# Sus scrofa Glycogen debranching enzyme (AGL)

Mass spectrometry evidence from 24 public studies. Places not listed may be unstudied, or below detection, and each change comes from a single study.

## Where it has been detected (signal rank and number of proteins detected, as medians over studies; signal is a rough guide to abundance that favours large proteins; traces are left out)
• fermented sausage (Sus scrofa with Lactococcus lactis)  #28 of 1900 (1 study)
• left atrium  #82 of 5200 (1 study)
• right atrium  #110 of 5200 (1 study)
• longissimus dorsi muscle  #110 of 5100 (1 study)
• right ventricle  #110 of 5000 (1 study)
• left ventricle  #120 of 5000 (1 study)
• skeletal muscle  #58 of 780 (1 study)
• heart  #250 of 2400 (1 study)
• heart left ventricle  #360 of 3500 (1 study)
• caudate nucleus  #510 of 5100 (1 study)
• cerebral cortex  #530 of 4600 (1 study)
• artery  #420 of 2100 (1 study)
• liver  #610 of 3700 (2 studies, 280 to 940)
• endometrium  #980 of 5100 (1 study)
• oocytes  #750 of 1700 (1 study)
• breast  #990 of 2200 (1 study)
• pancreatic ductal organoids  #2300 of 8300 (1 study)
• kidney  #1700 of 3300 (1 study)
• lung  #2100 of 4600 (1 study)
• pancreas  #2600 of 6500 (2 studies, 2500 to 2600)
• granulosa cells  #1900 of 3100 (1 study)
• peripheral blood mononuclear cells  #2000 of 2800 (1 study)
• cecum  #2200 of 3500 (1 study)
• anterior pituitary cells  #3000 of 6400 (1 study)

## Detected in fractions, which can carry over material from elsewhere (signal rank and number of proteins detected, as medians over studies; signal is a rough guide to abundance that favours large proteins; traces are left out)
• liver, microsomes  #320 of 1800 (1 study)
• artery, decellularized extracellular matrix  #600 of 2400 (1 study)

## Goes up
• blood plasma of female Yorkshire pigs depleted of abundant proteins, 36 h into the experiment; abdominal sepsis with early APRV vs sham laparotomy: 2.2x (n=4)
• longissimus dorsi muscle of large-body Lijiang pigs; 6 months vs 0 months old, large-body Lijiang pigs: 5x (n=3)
• longissimus dorsi muscle of small-body Lijiang pigs; 6 months vs 0 months old, small-body Lijiang pigs: 6.1x (n=3)

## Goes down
• skeletal muscle (tibialis cranialis) of 3.5-month-old pigs; Duchenne muscular dystrophy model (DMD exon 52 deletion) vs wild type: 1.6x (n=3)